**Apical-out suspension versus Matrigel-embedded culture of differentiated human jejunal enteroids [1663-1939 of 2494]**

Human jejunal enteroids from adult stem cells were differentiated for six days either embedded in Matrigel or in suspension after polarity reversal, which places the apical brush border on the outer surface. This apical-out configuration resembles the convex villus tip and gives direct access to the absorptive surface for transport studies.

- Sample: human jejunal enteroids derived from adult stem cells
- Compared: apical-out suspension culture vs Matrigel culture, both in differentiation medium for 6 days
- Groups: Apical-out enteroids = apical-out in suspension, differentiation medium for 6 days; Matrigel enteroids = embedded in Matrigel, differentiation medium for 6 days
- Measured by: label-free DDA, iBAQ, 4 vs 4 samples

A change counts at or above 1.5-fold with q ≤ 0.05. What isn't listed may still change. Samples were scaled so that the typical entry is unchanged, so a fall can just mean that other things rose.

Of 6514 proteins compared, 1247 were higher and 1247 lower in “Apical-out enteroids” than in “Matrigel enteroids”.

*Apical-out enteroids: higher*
- UBA7 – Ubiquitin-like modifier-activating enzyme 7; 2.2-fold
- COX6B1 – Cytochrome c oxidase subunit 6B1; 2.2-fold
- SLC67A1 – Solute carrier family 67 member A1; 2.2-fold
- SQOR – Sulfide:quinone oxidoreductase, mitochondrial; 2.2-fold
- MYL12A – Myosin regulatory light chain 12A; 2.2-fold
- SCARB2 – Lysosome membrane protein 2; 2.2-fold
- UBE2L6 – Ubiquitin/ISG15-conjugating enzyme E2 L6; 2.2-fold
- VDAC2 – Non-selective voltage-gated ion channel VDAC2; 2.2-fold
- GSR – Glutathione reductase, mitochondrial; 2.2-fold
- SHTN1 – Shootin-1; 2.2-fold
- PRDX1 – Peroxiredoxin-1; 2.2-fold
- SLC30A1 – Proton-coupled zinc antiporter SLC30A1; 2.2-fold
- FNBP1 – Formin-binding protein 1; 2.2-fold
- GFPT1 – Glutamine--fructose-6-phosphate aminotransferase [isomerizing] 1; 2.2-fold
- ACAA1 – 3-ketoacyl-CoA thiolase, peroxisomal; 2.2-fold
- IST1 – IST1 homolog; 2.2-fold
- CAPN7 – Calpain-7; 2.2-fold
- PEX14 – Peroxisomal membrane protein PEX14; 2.2-fold
- RIPK1 – Receptor-interacting serine/threonine-protein kinase 1; 2.2-fold
- ARHGEF35 – Rho guanine nucleotide exchange factor 35; 2.1-fold
- SESTD1 – SEC14 domain and spectrin repeat-containing protein 1; 2.1-fold
- SLC38A10 – Solute carrier family 38 member 10; 2.1-fold
- GBF1 – Golgi-specific brefeldin A-resistance guanine nucleotide exchange factor 1; 2.1-fold
- CIB1 – Calcium and integrin-binding protein 1; 2.1-fold
- RAP1B/RAP1BL – Ras-related protein Rap-1b; 2.1-fold
- EPS8 – Epidermal growth factor receptor kinase substrate 8; 2.1-fold
- ETHE1 – Persulfide dioxygenase ETHE1, mitochondrial; 2.1-fold
- PFKFB4 – 6-phosphofructo-2-kinase/fructose-2,6-bisphosphatase 4; 2.1-fold
- SERINC1 – Serine incorporator 1; 2.1-fold
- TSTD1 – Thiosulfate:glutathione sulfurtransferase; 2.1-fold
- RPS6KA1 – Ribosomal protein S6 kinase alpha-1; 2.1-fold
- MMUT – Methylmalonyl-CoA mutase, mitochondrial; 2.1-fold
- CRYZ – Quinone oxidoreductase; 2.1-fold
- HINT1 – Adenosine 5'-monophosphoramidase HINT1; 2.1-fold
- RAB43 – Ras-related protein Rab-43; 2.1-fold
- Cyth3/Cyth2 – Cytohesin-3; 2.1-fold
- GLB1 – Beta-galactosidase; 2.1-fold
- ECHS1 – Enoyl-CoA hydratase, mitochondrial; 2.1-fold
- VIL1 – Villin-1; 2.1-fold
- DRG1 – Developmentally-regulated GTP-binding protein 1; 2.1-fold
- AMDHD2 – N-acetylglucosamine-6-phosphate deacetylase; 2.1-fold
- TXNDC17 – Thioredoxin domain-containing protein 17; 2.1-fold
- ANXA11 – Annexin A11; 2.1-fold
- CAB39 – Calcium-binding protein 39; 2.1-fold
- MTM1 – Myotubularin; 2.1-fold
- MPST – 3-mercaptopyruvate sulfurtransferase; 2.1-fold
- NCK2 – Cytoplasmic protein NCK2; 2.1-fold
- RMDN1 – Regulator of microtubule dynamics protein 1; 2.1-fold
- Tubb2a – Tubulin beta-2A chain; 2.1-fold
- SOD2 – Superoxide dismutase [Mn], mitochondrial; 2.1-fold
- HDAC4 – Histone deacetylase 4; 2.1-fold
- PURA – Transcriptional activator protein Pur-alpha; 2.1-fold
- TBC1D10A – TBC1 domain family member 10A; 2.1-fold
- UACA – Uveal autoantigen with coiled-coil domains and ankyrin repeats; 2.1-fold
- TMT1A – Thiol S-methyltransferase TMT1A; 2.1-fold
- MPC2 – Mitochondrial pyruvate carrier 2; 2.1-fold
- COX4I1 – Cytochrome c oxidase subunit 4 isoform 1, mitochondrial; 2.1-fold
- PDCD4 – Programmed cell death protein 4; 2.1-fold
- SLC44A4 – Choline transporter-like protein 4; 2.1-fold
- NUDT16 – U8 snoRNA-decapping enzyme; 2.1-fold
- AIG1 – Androgen-induced gene 1 protein; 2.1-fold
- LETM1 – Mitochondrial proton/calcium exchanger protein; 2.1-fold
- TMEM126A – Transmembrane protein 126A; 2.1-fold
- ARFGEF2 – Brefeldin A-inhibited guanine nucleotide-exchange protein 2; 2.1-fold
- BLVRB – Flavin reductase (NADPH); 2.1-fold
- FHIP1A – FHF complex subunit HOOK-interacting protein 1A; 2.1-fold
- TMEM126B – Complex I assembly factor TMEM126B, mitochondrial; 2.1-fold
- BCL2L13 – Bcl-2-like protein 13; 2.1-fold
- COA6 – Cytochrome c oxidase assembly factor 6 homolog; 2.1-fold
- PDX1 – Pancreas/duodenum homeobox protein 1; 2.1-fold
- EMB – Embigin; 2.1-fold
- FNDC3A – Fibronectin type-III domain-containing protein 3A; 2.1-fold
- NENF – Neudesin; 2.1-fold
- VTA1 – Vacuolar protein sorting-associated protein VTA1 homolog; 2.1-fold
- MCU – Calcium uniporter protein, mitochondrial; 2.1-fold
- PDCD6IP – Programmed cell death 6-interacting protein; 2.1-fold
- INSR – Insulin receptor; 2.1-fold
- TMPPE – Transmembrane protein with metallophosphoesterase domain; 2-fold
- ARPC1A – Actin-related protein 2/3 complex subunit 1A; 2-fold
- ADIRF – Adipogenesis regulatory factor; 2-fold
- AGFG1 – Arf-GAP domain and FG repeat-containing protein 1; 2-fold
- CPT1A – Carnitine O-palmitoyltransferase 1, liver isoform; 2-fold
- RHOT1 – Mitochondrial Rho GTPase 1; 2-fold
- RMDN3 – Regulator of microtubule dynamics protein 3; 2-fold
- CES1 – Liver carboxylesterase 1; 2-fold
- EXOC2 – Exocyst complex component 2; 2-fold
- Calm3/Calm2/Calm1 – Calmodulin-3; 2-fold
- MOB4 – MOB-like protein phocein; 2-fold
- TTC38 – Tetratricopeptide repeat protein 38; 2-fold
- GPR89A/GPR89B – Golgi pH regulator A; 2-fold
- EFNA1 – Ephrin-A1; 2-fold
- ARPC1B – Actin-related protein 2/3 complex subunit 1B; 2-fold
- ATP5PD – ATP synthase peripheral stalk subunit d, mitochondrial; 2-fold
- SF1 – Splicing factor 1; 2-fold
- TMED5 – Transmembrane emp24 domain-containing protein 5; 2-fold
- CHMP2A – Charged multivesicular body protein 2a; 2-fold
- SEC23A – Protein transport protein Sec23A; 2-fold
- SRXN1 – Sulfiredoxin-1; 2-fold
- SUCLG1 – Succinate--CoA ligase [ADP/GDP-forming] subunit alpha, mitochondrial; 2-fold
- NDFIP2 – NEDD4 family-interacting protein 2; 2-fold
- THOC1 – THO complex subunit 1; 2-fold
- TXN2 – Thioredoxin, mitochondrial; 2-fold
- DHRS1 – Dehydrogenase/reductase SDR family member 1; 2-fold
- FBP1 – Fructose-1,6-bisphosphatase 1; 2-fold
- CPT2 – Carnitine O-palmitoyltransferase 2, mitochondrial; 2-fold
- ARSA – Arylsulfatase A; 2-fold
- CASP6 – Caspase-6; 2-fold
- MICU2 – Calcium uptake protein 2, mitochondrial; 2-fold
- TRIM22 – E3 ubiquitin-protein ligase TRIM22; 2-fold
- TTC39B – Tetratricopeptide repeat protein 39B; 2-fold
- ZFYVE1 – Zinc finger FYVE domain-containing protein 1; 2-fold
- SLC1A1 – Excitatory amino acid transporter 3; 2-fold
- MIA2 – Melanoma inhibitory activity protein 2; 2-fold
- FAHD1 – Oxaloacetate tautomerase FAHD1, mitochondrial; 2-fold
- NPEPL1 – Probable aminopeptidase NPEPL1; 2-fold
- EHD1 – EH domain-containing protein 1; 2-fold
- WIPF2 – WAS/WASL-interacting protein family member 2; 2-fold
- NAPA – Alpha-soluble NSF attachment protein; 2-fold
- CDH1 – Cadherin-1; 2-fold
- EIF6 – Eukaryotic translation initiation factor 6; 2-fold
- Fam89b – Leucine repeat adapter protein 25; 2-fold
- BROX – BRO1 domain-containing protein BROX; 2-fold
- GPD1L – Glycerol-3-phosphate dehydrogenase 1-like protein; 2-fold
- ATP5MK – ATP synthase F(0) complex subunit k, mitochondrial; 2-fold
- ANXA4 – Annexin A4; 2-fold
- NUDT19 – Acyl-coenzyme A diphosphatase NUDT19; 2-fold
- HACD2 – Very-long-chain (3R)-3-hydroxyacyl-CoA dehydratase 2; 2-fold
- DNM2 – Dynamin-2; 2-fold
- SLC25A3 – Solute carrier family 25 member 3; 2-fold
- NUMB – Protein numb homolog; 2-fold
- QDPR – Dihydropteridine reductase; 2-fold
- ATP2B1 – Plasma membrane calcium-transporting ATPase 1; 2-fold
- FAM3C – Protein FAM3C; 2-fold
- MTARC1 – Mitochondrial amidoxime-reducing component 1; 2-fold
- RDH10 – Retinol dehydrogenase 10; 2-fold
- PRXL2A – Peroxiredoxin-like 2A; 2-fold
- GLOD4 – Glyoxalase domain-containing protein 4; 2-fold
- ACOX3 – Peroxisomal acyl-coenzyme A oxidase 3; 1.9-fold

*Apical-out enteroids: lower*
- TUBGCP2 – Gamma-tubulin complex component 2; 2.1-fold
- CPD – Carboxypeptidase D; 2.1-fold
- RAE1 – mRNA export factor RAE1; 2.1-fold
- ACP6 – Lysophosphatidic acid phosphatase type 6; 2.1-fold
- CPSF3 – Cleavage and polyadenylation specificity factor subunit 3; 2.1-fold
- XPOT – Exportin-T; 2.1-fold
- ANKRD17 – Ankyrin repeat domain-containing protein 17; 2.1-fold
- TRIM11 – E3 ubiquitin-protein ligase TRIM11; 2.1-fold
- PPP1R8 – Nuclear inhibitor of protein phosphatase 1; 2.1-fold
- NXF1 – Nuclear RNA export factor 1; 2.1-fold
- C11orf98 – Uncharacterized protein C11orf98; 2.1-fold
- RPL13 – Large ribosomal subunit protein eL13; 2.1-fold
- CIAO2B – Cytosolic iron-sulfur assembly component 2B; 2.1-fold
- HGH1 – Protein HGH1 homolog; 2.1-fold
- PCM1 – Pericentriolar material 1 protein; 2.1-fold
- Pfdn6 – Prefoldin subunit 6; 2.1-fold
- GJB1 – Gap junction beta-1 protein; 2.1-fold
- DHCR24 – Delta(24)-sterol reductase; 2.1-fold
- CCDC51 – Mitochondrial potassium channel; 2.1-fold
- DLG3 – Disks large homolog 3; 2.1-fold
- NAA25 – N-alpha-acetyltransferase 25, NatB auxiliary subunit; 2.1-fold
- FKBP9 – Peptidyl-prolyl cis-trans isomerase FKBP9; 2.1-fold
- Snrpd3 – Small nuclear ribonucleoprotein Sm D3; 2.1-fold
- UBQLN2 – Ubiquilin-2; 2.1-fold
- PELO – Protein pelota homolog; 2.1-fold
- PCYOX1L – Prenylcysteine oxidase 1-like; 2.1-fold
- AGAP1 – Arf-GAP with GTPase, ANK repeat and PH domain-containing protein 1; 2.1-fold
- CRTC2 – CREB-regulated transcription coactivator 2; 2.1-fold
- CERS6 – Ceramide synthase 6; 2.1-fold
- CCNL1 – Cyclin-L1; 2.1-fold
- USP3 – Ubiquitin carboxyl-terminal hydrolase 3; 2.1-fold
- TBC1D14 – TBC1 domain family member 14; 2.1-fold
- TBCC – Tubulin-specific chaperone C; 2.1-fold
- HBS1L – HBS1-like protein; 2.1-fold
- HSP90AB1 – Heat shock protein HSP 90-beta; 2.1-fold
- NOP2 – 28S rRNA (cytosine(4447)-C(5))-methyltransferase; 2.1-fold
- TXNDC5 – Thioredoxin domain-containing protein 5; 2.1-fold
- WDR4 – tRNA (guanine-N(7)-)-methyltransferase non-catalytic subunit WDR4; 2.1-fold
- MMS19 – MMS19 nucleotide excision repair protein homolog; 2.1-fold
- DTD1 – D-aminoacyl-tRNA deacylase 1; 2.1-fold
- Ap3s2 – AP-3 complex subunit sigma-2; 2.1-fold
- RASAL1 – RasGAP-activating-like protein 1; 2.1-fold
- LARP4B – La-related protein 4B; 2.1-fold
- TRMT6 – tRNA (adenine(58)-N(1))-methyltransferase non-catalytic subunit TRM6; 2.1-fold
- DDX5 – Probable ATP-dependent RNA helicase DDX5; 2.1-fold
- SUN2 – SUN domain-containing protein 2; 2.1-fold
- TARS2 – Threonine--tRNA ligase, mitochondrial; 2.1-fold
- DHX29 – ATP-dependent RNA helicase DHX29; 2.1-fold
- MIPEP – Mitochondrial intermediate peptidase; 2.1-fold
- AIP – AH receptor-interacting protein; 2.1-fold
- Rpl27 – Large ribosomal subunit protein eL27; 2.1-fold
- Rps13 – Small ribosomal subunit protein uS15; 2.1-fold
- WFS1 – Wolframin; 2.1-fold
- FASTKD2 – FAST kinase domain-containing protein 2, mitochondrial; 2.1-fold
- RPL28 – Large ribosomal subunit protein eL28; 2-fold
- S100A14 – Protein S100-A14; 2-fold
- TRAP1 – Heat shock protein 75 kDa, mitochondrial; 2-fold
- LRPAP1 – Alpha-2-macroglobulin receptor-associated protein; 2-fold
- CHORDC1 – Cysteine and histidine-rich domain-containing protein 1; 2-fold
- DPYSL2 – Dihydropyrimidinase-related protein 2; 2-fold
- ATG16L1 – Autophagy-related protein 16-1; 2-fold
- PEX6 – Peroxisomal ATPase PEX6; 2-fold
- DYM – Dymeclin; 2-fold
- WDR45B – WD repeat domain phosphoinositide-interacting protein 3; 2-fold
- Pigu – GPI-anchor transamidase component PIGU; 2-fold
- ALCAM – CD166 antigen; 2-fold
- CETN2 – Centrin-2; 2-fold
- THOP1 – Thimet oligopeptidase; 2-fold
- BRIX1 – Ribosome biogenesis protein BRX1 homolog; 2-fold
- BCR – Breakpoint cluster region protein; 2-fold
- ARFGEF3 – Brefeldin A-inhibited guanine nucleotide-exchange protein 3; 2-fold
- DPH2 – 2-(3-amino-3-carboxypropyl)histidine synthase subunit 2; 2-fold
- TFIP11 – Tuftelin-interacting protein 11; 2-fold
- GTPBP4 – GTP-binding protein 4; 2-fold
- BCAM – Basal cell adhesion molecule; 2-fold
- Hs2st1 – Heparan sulfate 2-O-sulfotransferase 1; 2-fold
- SLC16A1 – Monocarboxylate transporter 1; 2-fold
- Tubb2b – Tubulin beta-2B chain; 2-fold
- TAF9/TAF9B – Transcription initiation factor TFIID subunit 9; 2-fold
- CA9 – Carbonic anhydrase 9; 2-fold
- SERBP1 – SERPINE1 mRNA-binding protein 1; 2-fold
- SUMF1 – Formylglycine-generating enzyme; 2-fold
- RTKN – Rhotekin; 2-fold
- PSMG4 – Proteasome assembly chaperone 4; 2-fold
- FDPS – Farnesyl pyrophosphate synthase; 2-fold
- BACC1 – BPTF-associated chromatin complex component 1; 2-fold
- SND1 – Staphylococcal nuclease domain-containing protein 1; 2-fold
- MSMO1 – Methylsterol monooxygenase 1; 2-fold
- BAIAP2 – BAR/IMD domain-containing adapter protein 2; 2-fold
- KIFBP – KIF-binding protein; 2-fold
- CDK13 – Cyclin-dependent kinase 13; 2-fold
- DPAGT1 – UDP-N-acetylglucosamine--dolichyl-phosphate N-acetylglucosaminephosphotransferase; 2-fold
- RPL35A – Large ribosomal subunit protein eL33; 2-fold
- RPL10A – Large ribosomal subunit protein uL1; 2-fold
- LGALS3BP – Galectin-3-binding protein; 2-fold
- PCBP2 – Poly(rC)-binding protein 2; 2-fold
- ITGA2 – Integrin alpha-2; 2-fold
- TAF10 – Transcription initiation factor TFIID subunit 10; 2-fold
- EXOSC3 – Exosome complex component RRP40; 2-fold
- CORO1A – Coronin-1A; 2-fold
- RNASET2 – Ribonuclease T2; 2-fold
- CLUH – Clustered mitochondria protein homolog; 2-fold
- FAT1 – Protocadherin Fat 1; 2-fold
- IRF3 – Interferon regulatory factor 3; 2-fold
- Snrpd1 – Small nuclear ribonucleoprotein Sm D1; 2-fold
- TDRKH – Tudor and KH domain-containing protein; 1.9-fold
- TUBA1A – Tubulin alpha-1A chain; 1.9-fold
- YAP1 – Transcriptional coactivator YAP1; 1.9-fold
- IFT25 – Intraflagellar transport protein 25 homolog; 1.9-fold
- DDA1 – DET1- and DDB1-associated protein 1; 1.9-fold
- FKBP4 – Peptidyl-prolyl cis-trans isomerase FKBP4; 1.9-fold
- SYNE2 – Nesprin-2; 1.9-fold
- Ormdl2 – ORM1-like protein 2; 1.9-fold
- Rac2 – Ras-related C3 botulinum toxin substrate 2; 1.9-fold
- SRP14 – Signal recognition particle 14 kDa protein; 1.9-fold
- SF3B5 – Splicing factor 3B subunit 5; 1.9-fold
- TMEM245 – Transmembrane protein 245; 1.9-fold
- TBC1D5 – TBC1 domain family member 5; 1.9-fold
- LGMN – Legumain; 1.9-fold
- MORF4L1 – Mortality factor 4-like protein 1; 1.9-fold
- SAP130 – Histone deacetylase complex subunit SAP130; 1.9-fold
- ACAT2 – Acetyl-CoA acetyltransferase, cytosolic; 1.9-fold
- NOL11 – Nucleolar protein 11; 1.9-fold
- SPTLC1 – Serine palmitoyltransferase 1; 1.9-fold
- AAAS – Aladin; 1.9-fold
- RPL27A – Large ribosomal subunit protein uL15; 1.9-fold
- HSD17B7 – 3-keto-steroid reductase/17-beta-hydroxysteroid dehydrogenase 7; 1.9-fold
- DBN1 – Drebrin; 1.9-fold
- TMEM43 – Transmembrane protein 43; 1.9-fold
- UBE3C – Ubiquitin-protein ligase E3C; 1.9-fold
- DCPS – m7GpppX diphosphatase; 1.9-fold
- ACTL6A – Actin-like protein 6A; 1.9-fold
- POLR2M – DNA-directed RNA polymerase II subunit GRINL1A, isoforms 4/5; 1.9-fold
- Ormdl3 – ORM1-like protein 3; 1.9-fold
- MTHFD1L – Monofunctional C1-tetrahydrofolate synthase, mitochondrial; 1.9-fold
- MRPL19 – Large ribosomal subunit protein bL19m; 1.9-fold
- AGTRAP – Type-1 angiotensin II receptor-associated protein; 1.9-fold
- ABCC3 – ATP-binding cassette sub-family C member 3; 1.9-fold
- CTPS1 – CTP synthase 1; 1.9-fold